# Proteins in rat saliva collected before a cheese diet, from rats without later persistence of cheese bacteria

Saliva was collected from rats before they were switched to a diet containing cheese. The animals were later grouped by whether bacteria from the cheese went on to persist in the oral cavity. This page covers the pre-diet saliva of rats in which the cheese bacteria did not persist, so it describes baseline saliva rather than an effect of the diet.

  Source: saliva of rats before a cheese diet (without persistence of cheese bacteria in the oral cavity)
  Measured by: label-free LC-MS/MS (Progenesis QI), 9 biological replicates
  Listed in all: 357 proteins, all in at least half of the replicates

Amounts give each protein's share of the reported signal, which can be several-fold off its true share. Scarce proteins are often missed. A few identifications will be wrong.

| Gene | Protein name | Amount (ppm) |
| --- | --- | --- |
| Vcsa1 | SMR1 protein | 160000 |
| Obp1f | Odorant-binding protein | 120000 |
| Csap1 | Common salivary protein 1 | 100000 |
| Ca6 | Carbonic anhydrase | 75000 |
| Obp2a | Lipocalin 13 | 61000 |
| Obp2b | Odorant-binding protein 2B | 38000 |
| Amy2 | Pancreatic alpha-amylase | 36000 |
| Serpinb3a | Serpin family B member 3A | 27000 |
| Bpifa2f | BPI fold-containing family A, member 2F | 24000 |
| Dnase1 | Deoxyribonuclease-1 | 23000 |
| A0A096MIX6 | Lipocln_cytosolic_FA-bd_dom domain-containing protein | 18000 |
| Lcn11 | Allergen Fel d 4-like | 17000 |
| Crisp1 | Cysteine-rich secretory protein 1 | 13000 |
| Serpinb12 | Serpin family B member 12 | 8200 |
| Ngfg | Kallikrein-1 | 7800 |
| Lcn3 | Lipocalin 3 | 7300 |
| D3ZAA7 | Lipocln_cytosolic_FA-bd_dom domain-containing protein | 5300 |
| Grpca | Submandibular gland secretory Glx-rich protein CA | 5300 |
| Lcn4 | Lipocalin 4 | 4700 |
| Vegp1 | von Ebner gland protein 1 | 3500 |
| Krt4/Vim | Keratin, type II cytoskeletal 4 | 3100 |
| Lpal2 | Lipoprotein(a)-like 2, pseudogene | 3000 |
| Blmh | Bleomycin hydrolase | 2700 |
| A2ml1 | Alpha-2-macroglobulin-like 1 | 2600 |
| Ptgr1 | Prostaglandin reductase 1 | 2000 |
| P01836 | Ig kappa chain C region, A allele | 2000 |
| Lipo1 | Lipase | 1900 |
| Lipf | Gastric triacylglycerol lipase | 1600 |
| D3Z9M3 | Gliadoralin-A | 1600 |
| LOC690507 | Similar to Vomeromodulin | 1600 |
| LOC100360690 | Lipase | 1400 |
| Tgm3 | Protein-glutamine gamma-glutamyltransferase E | 1400 |
| Tf | Serotransferrin | 1200 |
| P01835 | Ig kappa chain C region, B allele | 1200 |
| Aldh3a1/Aldh3a2/Aldh3b1 | Aldehyde dehydrogenase, dimeric NADP-preferring | 1200 |
| Eno1 | Alpha-enolase | 1200 |
| M0R9A3 | Uncharacterized protein | 1200 |
| A0A0G2K4Q2 | Uncharacterized protein | 1100 |
| Bpifb1 | BPI fold-containing family B member 1 | 1100 |
| Krt5 | Keratin, type II cytoskeletal 5 | 980 |
| Chia | Acidic mammalian chitinase | 950 |
| Jchain | Immunoglobulin joining chain | 920 |
| Rps27a/Ubb/Uba52/… | Ubiquitin-ribosomal protein eS31 fusion protein | 900 |
| Ctsd | Cathepsin D | 750 |
| Tcn2 | Transcobalamin-2 | 730 |
| Ighm | Immunoglobulin heavy constant mu | 730 |
| LOC259244 | Alpha-2u globulin | 680 |
| Bpifb2 | BPI fold-containing family B, member 2 | 670 |
| Krt76 | Keratin 76 | 590 |
| Serpinb1a | Leukocyte elastase inhibitor A | 580 |
| Ap3b2 | AP-3 complex subunit beta | 580 |
| Ces1d | Carboxylesterase 1D | 570 |
| Serpinb10 | Serine (Or cysteine) peptidase inhibitor, clade B (Ovalbumin), member 10 | 560 |
| D4ABY7 | Uncharacterized protein | 520 |
| Serpinb3 | Serpin family B member 3 | 510 |
| Aldoa/Aldob/Aldoc | Fructose-bisphosphate aldolase A | 500 |
| Krt10 | Keratin, type I cytoskeletal 10 | 460 |
| A0A0G2JXL5 | Mucin 19, oligomeric | 460 |
| H4c2 | Histone H4 | 430 |
| Csta | Cystatin-A | 430 |
| Serpina1 | Alpha-1-antiproteinase | 430 |
| Ctsl | Procathepsin L | 420 |
| Lao1 | Amine oxidase | 410 |
| Mdh1 | Malate dehydrogenase, cytoplasmic | 400 |
| Prdx2 | Peroxiredoxin-2 | 390 |
| Mup5 | Major urinary protein 5 | 390 |
| Txn | Thioredoxin | 390 |
| Scgb2a2 | Secretoglobin family 2A member 2 | 380 |
| Rplp2 | Large ribosomal subunit protein P2 | 370 |
| Gapdh/Gapdhs | Glyceraldehyde-3-phosphate dehydrogenase | 330 |
| Ldha/Ldhc | L-lactate dehydrogenase A chain | 330 |
| Krt84 | Keratin 84 | 330 |
| Krt6a | Keratin, type II cytoskeletal 6A | 330 |
| Gstm2/Gstm7/Gstm4/… | Glutathione S-transferase Mu 2 | 300 |
| Serpinb5 | Serpin B5 | 300 |
| Lpo | Lactoperoxidase | 290 |
| C3 | Complement C3 | 290 |
| Pigr | Polymeric immunoglobulin receptor | 290 |
| Klk14 | Kallikrein m | 270 |
| Gm2a | GM2 ganglioside activator | 270 |
| Tkt | Transketolase | 250 |
| Got1 | Aspartate aminotransferase, cytoplasmic | 250 |
| Krt83 | Keratin 83 | 250 |
| Eef2 | Elongation factor 2 | 240 |
| Ide | Insulin-degrading enzyme | 240 |
| Crp | C-reactive protein | 240 |
| Cst5 | Cystatin D | 230 |
| S100a9 | Protein S100-A9 | 230 |
| Clu | Clusterin | 210 |
| Cyssl1 | Cystatin S like 1 | 210 |
| Prdx1/Prdx4 | Peroxiredoxin-1 | 210 |
| Got2 | Aspartate aminotransferase, mitochondrial | 210 |
| P20767 | Ig lambda-2 chain C region | 200 |
| LOC102549061 | Histone H2B | 200 |
| Plbd1 | Phospholipase B-like 1 | 200 |
| Rplp0 | Large ribosomal subunit protein uL10 | 200 |
| Ckm | Creatine kinase | 200 |
| Krt1 | Keratin, type II cytoskeletal 1 | 190 |
| Fetub | Fetuin-B | 190 |
| M0RA79 | Ig-like domain-containing protein | 190 |
| Gsn | Gelsolin | 190 |
| Klk10 | Glandular kallikrein-10 | 180 |
| Casp14 | Caspase 14 | 180 |
| LOC501233 | Liver carboxylesterase B-1 | 180 |
| Dsp | Desmoplakin | 180 |
| Hspb1 | Heat shock protein beta-1 | 170 |
| Serpinb2 | Plasminogen activator inhibitor 2 type A | 170 |
| Hsd17b14 | Hydroxysteroid (17-beta) dehydrogenase 14 | 170 |
| LOC120096209 | Gp_dh_N domain-containing protein | 160 |
| H3-3b | Histone H3.3 | 160 |
| Sbp | Prostatic spermine-binding protein | 160 |
| Pnp | Purine nucleoside phosphorylase | 150 |
| Klk13 | Kallikrein l | 150 |
| Psma7 | Proteasome subunit alpha type-7 | 150 |
| Gdi2 | Rab GDP dissociation inhibitor beta | 150 |
| Dsg1 | Desmoglein 1 | 150 |
| Ada | Adenosine deaminase | 150 |
| Bpifa1 | BPI fold-containing family A member 1 | 140 |
| Oprpn | Opiorphin prepropeptide | 130 |
| Fam3b | FAM3 metabolism-regulating-signaling molecule B | 130 |
| Smr2 | SMR2 protein | 130 |
| B2m | Beta-2-microglobulin | 130 |
| Capg | Macrophage-capping protein | 130 |
| Cpa4 | Carboxypeptidase A4 | 130 |
| Taldo1 | Transaldolase | 130 |
| Pgam1/Pgam2 | Phosphoglycerate mutase 1 | 130 |
| Sod1 | Superoxide dismutase [Cu-Zn] | 120 |
| Me1 | NADP-dependent malic enzyme | 120 |
| Serpinb13 | Serine (Or cysteine) peptidase inhibitor, clade B (Ovalbumin), member 13 (Predicted) | 120 |
| Actn4/Actn1 | Alpha-actinin-4 | 120 |
| LOC103690070 | Coxsackie virus and adenovirus receptor-like 1 | 120 |
| Aldh1a7/Aldh1a2/Aldh1a3 | Aldehyde dehydrogenase, cytosolic 1 | 120 |
| Psma2 | Proteasome subunit alpha type-2 | 120 |
| Krt16 | Keratin 16 | 110 |
| AABR07051244.1 | Lipocln_cytosolic_FA-bd_dom domain-containing protein | 110 |
| Ecm1 | Extracellular matrix protein 1 | 110 |
| Pgd | 6-phosphogluconate dehydrogenase, decarboxylating | 110 |
| Mdh2 | Malate dehydrogenase, mitochondrial | 110 |
| Ahnak | AHNAK nucleoprotein | 110 |
| Aox4 | Aldehyde oxidase 4 | 110 |
| Ggct | Gamma-glutamylcyclotransferase | 100 |
| Hexb | Beta-hexosaminidase subunit beta | 100 |
| Psma4 | Proteasome subunit alpha type-4 | 98 |
| Psma6 | Proteasome subunit alpha type-6 | 96 |
| Pam | Peptidylglycine alpha-amidating monooxygenase | 93 |
| Crp2 | Cystatin-related protein 2 | 89 |
| LOC100910070 | Lysozyme g-like protein | 87 |
| Pkm | Pyruvate kinase | 86 |
| Hp | Haptoglobin | 86 |
| AABR07065814.2 | Ig-like domain-containing protein | 85 |
| Pgk1 | Phosphoglycerate kinase 1 | 84 |
| Glod4 | Glyoxalase domain-containing protein 4 | 83 |
| Hspa5 | Endoplasmic reticulum chaperone BiP | 82 |
| Psmb2 | Proteasome subunit beta type-2 | 82 |
| Klk9 | Submandibular glandular kallikrein-9 | 80 |
| KRT14 | Keratin, type I cytoskeletal 14 | 79 |
| Apoe | Apolipoprotein E | 78 |
| Tmprss11d | Transmembrane protease serine 11D | 78 |
| Azgp1 | Zinc-alpha-2-glycoprotein | 76 |
| P4hb | Protein disulfide-isomerase | 76 |
| Agt | Angiotensinogen | 75 |
| A1m | Alpha-1-macroglobulin | 75 |
| Psma3 | Proteasome subunit alpha type-3 | 74 |
| Bpifb5 | BPI fold-containing family B, member 5 | 74 |
| Aldh1a1 | Aldehyde dehydrogenase 1A1 | 74 |
| Klk6 | Prostatic glandular kallikrein-6 | 73 |
| Thop1 | Thimet oligopeptidase | 73 |
| Ywhaz | 14-3-3 protein zeta/delta | 72 |
| Ttr | Transthyretin | 72 |
| Fgb | Fibrinogen beta chain | 71 |
| Serpinb11 | Serine (Or cysteine) peptidase inhibitor, clade B (Ovalbumin), member 11 (Predicted) | 70 |
| A0A0G2K7I1 | Ig-like domain-containing protein | 69 |
| Rptn | Repetin | 69 |
| Gstp1 | Glutathione S-transferase P | 69 |
| Nme1 | Nucleoside diphosphate kinase A | 68 |
| Serpina9 | Serine (Or cysteine) peptidase inhibitor, clade A (Alpha-1 antiproteinase, antitrypsin), member 9 (Predicted) | 66 |
| Mfge8 | Lactadherin | 66 |
| Ctsb | Cathepsin B | 65 |
| A0A0G2K9A3 | Uncharacterized protein | 65 |
| Gba | Glucosylceramidase | 65 |
| Psma5 | Proteasome subunit alpha type-5 | 64 |
| Hbb | Hemoglobin subunit beta-1 | 64 |
| A0A0G2K332 | Ig-like domain-containing protein | 63 |
| Psmb3 | Proteasome subunit beta type-3 | 63 |
| Mpo | Myeloperoxidase | 62 |
| Krt34 | Keratin 34 | 62 |
| Ppib | Peptidyl-prolyl cis-trans isomerase B | 61 |
| Psmb5 | Proteasome subunit beta type-5 | 61 |
| Apbh | Androgen-binding protein | 56 |
| Ctsa | Carboxypeptidase | 55 |
| Ggh | Gamma-glutamyl hydrolase | 54 |
| Gsdma | Gasdermin A | 53 |
| Ppt1 | Palmitoyl-protein thioesterase 1 | 53 |
| Hspa8/Hspa2 | Heat shock cognate 71 kDa protein | 52 |
| Pls3 | Plastin-3 | 50 |
| Panx2 | Pannexin-2 | 49 |
| RGD1308564 | Amine oxidase | 49 |
| St6galnac2 | Alpha-2,6-sialyltransferase ST6GalNAc II | 49 |
| Glrx | Glutaredoxin-1 | 48 |
| Dstn | Destrin | 47 |
| M0R9U2 | Ig-like domain-containing protein | 47 |
| Chi3l1 | Chitinase-3-like protein 1 | 46 |
| Rps8 | Small ribosomal subunit protein eS8 | 46 |
| Pfn1 | Profilin-1 | 45 |
| Psmb1 | Proteasome subunit beta | 45 |
| Endou | Poly(U)-specific endoribonuclease | 45 |
| Bpifa5 | BPI fold-containing family A, member 5 | 44 |
| Tpi1 | Triosephosphate isomerase | 43 |
| AABR07065782.1 | Ig-like domain-containing protein | 43 |
| Hprt1 | Hypoxanthine-guanine phosphoribosyltransferase | 42 |
| Grn | Progranulin | 42 |
| Calml3 | Calmodulin-like protein 3 | 41 |
| C2 | C3/C5 convertase | 40 |
| H1-4/H1-6 | Histone H1.4 | 40 |
| Serpina12 | Serpin A12 | 40 |
| Egf/Cpsf7 | Pro-epidermal growth factor | 39 |
| Klk5 | Kallikrein-related-peptidase 5 | 39 |
| P01805 | Ig heavy chain V region IR2 | 38 |
| Dsc1 | Desmocollin 1 | 38 |
| Vnn3 | Similar to Vanin-3 (Predicted) | 38 |
| Hba1 | Hemoglobin subunit alpha-1/2 | 37 |
| Psap | Prosaposin | 36 |
| Jup/Ctnnb1 | Junction plakoglobin | 36 |
| Sbsn | Suprabasin | 34 |
| RGD1310507 | Similar to RIKEN cDNA 1300017J02 | 34 |
| Vdac1 | Non-selective voltage-gated ion channel VDAC1 | 34 |
| Gsta4 | Glutathione S-transferase alpha-4 | 34 |
| Arpc2 | Actin-related protein 2/3 complex subunit 2 | 34 |
| Gpld1 | Phosphatidylinositol-glycan-specific phospholipase D | 33 |
| Glo1 | Lactoylglutathione lyase | 33 |
| Alad | Delta-aminolevulinic acid dehydratase | 33 |
| Cndp2 | Cytosolic non-specific dipeptidase | 33 |
| Abo/Abo2 | Histo-blood group ABO system transferase 1 | 33 |
| Smpdl3b | Acid sphingomyelinase-like phosphodiesterase | 31 |
| Lcp1 | Lymphocyte cytosolic protein 1 | 31 |
| Camp | Cathelicidin antimicrobial peptide | 31 |
| Fabp5 | Fatty acid-binding protein 5 | 30 |
| Serpina3n | Serine protease inhibitor A3N | 30 |
| Nucb2 | Nucleobindin-2 | 30 |
| F1LXY6 | Ig-like domain-containing protein | 29 |
| Naga | Alpha-N-acetylgalactosaminidase | 28 |
| Acly | ATP-citrate synthase | 27 |
| Anxa8 | Annexin A8 | 27 |
| Selenbp1 | Methanethiol oxidase | 27 |
| Bpifa6 | BPI fold-containing family A, member 6 | 26 |
| Glud1 | Glutamate dehydrogenase 1, mitochondrial | 26 |
| Dnp | Aspartyl aminopeptidase | 26 |
| Atp5f1b | ATP synthase F(1) complex catalytic subunit beta, mitochondrial | 25 |
| ENSRNOG00000066380 | Ig-like domain-containing protein | 24 |
| Slc25a5/Slc25a4 | ADP/ATP translocase 2 | 24 |
| Arpc4 | Actin-related protein 2/3 complex subunit 4 | 24 |
| Smgc | Submandibular gland protein C | 24 |
| Atp5f1a | ATP synthase F(1) complex subunit alpha, mitochondrial | 23 |
| Hpx | Hemopexin | 22 |
| Gc | Vitamin D-binding protein | 22 |
| Capn1 | Calpain-1 catalytic subunit | 22 |
| Anxa4 | Annexin A4 | 22 |
| A0A0G2JX36 | Ig-like domain-containing protein | 22 |
| Cndp1 | Beta-Ala-His dipeptidase | 21 |
| Ywhag/Ywhae/Ywhab | 14-3-3 protein gamma | 21 |
| Wdr1 | WD repeat-containing protein 1 | 21 |
| Lmna | Prelamin-A/C | 21 |
| Rpia | Ribose-5-phosphate isomerase | 21 |
| M0RBK4 | Ig-like domain-containing protein | 21 |
| Acadl | Long-chain specific acyl-CoA dehydrogenase, mitochondrial | 20 |
| Prdx5 | Peroxiredoxin-5, mitochondrial | 20 |
| Npl | N-acetylneuraminate lyase | 20 |
| Pof1b | POF1B, actin-binding protein | 20 |
| Nit2 | Omega-amidase NIT2 | 20 |
| Gstm1 | Glutathione S-transferase Mu 1 | 19 |
| Calm1/Calm2/Calm3 | Calmodulin-1 | 19 |
| LOC100363136 | Keratin-associated protein | 18 |
| Nqo1 | NAD(P)H dehydrogenase [quinone] 1 | 18 |
| Psmb4 | Proteasome subunit beta type-4 | 18 |
| Igg-2a | Ig gamma-2A chain C region | 17 |
| Klk12 | Glandular kallikrein-12, submandibular/renal | 16 |
| A0A0G2KAV9 | Uncharacterized protein | 16 |
| Lgals3 | Galectin-3 | 15 |
| Arpc3 | Actin-related protein 2/3 complex subunit 3 | 15 |
| Pgm1 | Phosphoglucomutase-1 | 15 |
| Hal | Histidine ammonia-lyase | 15 |
| Cd14 | Monocyte differentiation antigen CD14 | 15 |
| Tgm1 | Protein-glutamine gamma-glutamyltransferase K | 15 |
| Man1a1 | alpha-1,2-Mannosidase | 14 |
| S100a7l2 | S100 calcium-binding protein A7-like 2 | 14 |
| Gda | Guanine deaminase | 14 |
| Actr2 | Actin-related protein 2 | 14 |
| Ldhb | L-lactate dehydrogenase B chain | 14 |
| Pdia3 | Protein disulfide-isomerase A3 | 14 |
| Arf3/Arf1/Arf5/… | ADP-ribosylation factor 3 | 14 |
| Nccrp1 | NCCRP1, F-box-associated domain-containing | 14 |
| Gusb | Beta-glucuronidase | 13 |
| Fcgbp | Fc fragment of IgG-binding protein | 13 |
| Aldh9a1 | 4-trimethylaminobutyraldehyde dehydrogenase | 13 |
| Cd9 | CD9 antigen | 13 |
| Lyz1/Lyz2 | Lysozyme C-1 | 12 |
| Muc5b | Mucin 5B, oligomeric mucus/gel-forming | 12 |
| Pepd | Xaa-Pro dipeptidase | 12 |
| Hspa1a/Hspa1b | Heat shock 70 kDa protein 1A | 12 |
| Calr | Calreticulin | 11 |
| Svs1 | Amine oxidase | 11 |
| Cap1 | Adenylyl cyclase-associated protein 1 | 11 |
| Gdpd3 | Glycerophosphodiester phosphodiesterase domain-containing 3 | 10 |
| Aldh2 | Aldehyde dehydrogenase, mitochondrial | 10 |
| Coro1a | Coronin-1A | 9.7 |
| Prss8 | Prostasin | 9.6 |
| Npps | Aminopeptidase | 9.5 |
| Anxa5 | Annexin A5 | 9 |
| Fgl1 | Fibrinogen-like protein 1 | 8.6 |
| Hsp90aa1 | Heat shock protein HSP 90-alpha | 8.6 |
| Galnt6 | Polypeptide N-acetylgalactosaminyltransferase | 8.5 |
| Scgb1b30 | Androgen binding protein, alpha | 8.3 |
| Tgm4 | Protein-glutamine gamma-glutamyltransferase 4 | 8.3 |
| Cfb | C3/C5 convertase | 8.3 |
| Ngp | Neutrophilic granule protein | 7.9 |
| Pgm2 | Pgm2 protein | 7.5 |
| Ahcy | Adenosylhomocysteinase | 7.2 |
| Xdh | Xanthine dehydrogenase/oxidase | 7 |
| Acp3 | Prostatic acid phosphatase | 6.8 |
| Hpd | 4-hydroxyphenylpyruvate dioxygenase | 6.8 |
| Idi1 | Isopentenyl-diphosphate Delta-isomerase | 6.6 |
| B3gnt6 | Hexosyltransferase | 6.6 |
| Ckb | Creatine kinase B-type | 6.3 |
| D4A3D1 | Ig-like domain-containing protein | 6.2 |
| Lbp | Lipopolysaccharide-binding protein | 6.2 |
| Gss | Glutathione synthetase | 5.9 |
| Alox12b | Arachidonate 12-lipoxygenase, 12R-type | 5.9 |
| Vcp | Transitional endoplasmic reticulum ATPase | 5.9 |
| Eml2 | Echinoderm microtubule-associated protein-like 2 | 5.8 |
| Eif4a2 | Eukaryotic initiation factor 4A-II | 5.6 |
| Ctsg | Cathepsin G | 5.2 |
| Hars | Histidine--tRNA ligase, cytoplasmic | 5.1 |
| Arhgdib | Rho GDP dissociation inhibitor beta | 4.7 |
| Clic1 | Chloride intracellular channel protein 1 | 4.2 |
| Msn/Ezr | Moesin | 4 |
| Dld | Dihydrolipoyl dehydrogenase, mitochondrial | 3.6 |
| Itih4 | Inter-alpha-trypsin inhibitor heavy chain 4 | 3.6 |
| Ces2g | Carboxylic ester hydrolase | 3.6 |
| Mup4 | Alpha-2u globulin | 3.4 |
| Vdac2/Vdac3 | Non-selective voltage-gated ion channel VDAC2 | 3.4 |
| Galnt7 | N-acetylgalactosaminyltransferase 7 | 2.8 |
| Nx5 | Neurexophilin and PC-esterase domain family, member 5 | 2.8 |
| F1LX60 | Uncharacterized protein | 2.7 |
| Fgg | Fibrinogen gamma chain | 2.7 |
| Cat | Catalase | 2.6 |
| Rps3 | Small ribosomal subunit protein uS3 | 2.4 |
| Pros1 | Vitamin K-dependent protein S | 2.4 |
| Svs3b | Seminal vesicle secretory protein 3B | 2.3 |
| Cars | Cysteinyl-tRNA synthetase | 2.1 |
| Lta4h | Leukotriene A-4 hydrolase | 2 |
| Krt7 | Keratin complex 2, basic, gene 7, isoform CRA_a | 1.3 |
| Lap3 | Cytosol aminopeptidase | 1.3 |
| Svs2 | Seminal vesicle secretory protein 2 | 1.3 |
| Slc3a2 | Amino acid transporter heavy chain SLC3A2 | 1 |
| Ap1b1 | AP-1 complex subunit beta-1 | 1 |
| Enpp3 | Ectonucleotide pyrophosphatase/phosphodiesterase family member 3 | 0.34 |
| Akap4 | A-kinase anchor protein 4 | 0.24 |

Secreted salivary gland products lead the list: the submandibular protein SMR1 (Vcsa1), odorant-binding proteins and other lipocalins, common salivary protein 1 and carbonic anhydrase VI, followed by amylase, deoxyribonuclease I and kallikrein-1. Immunoglobulin chains, including the joining chain and IgM heavy chain, point to secretory antibodies. Keratins 4, 5 and 76 most likely come from cells shed by the lining of the mouth.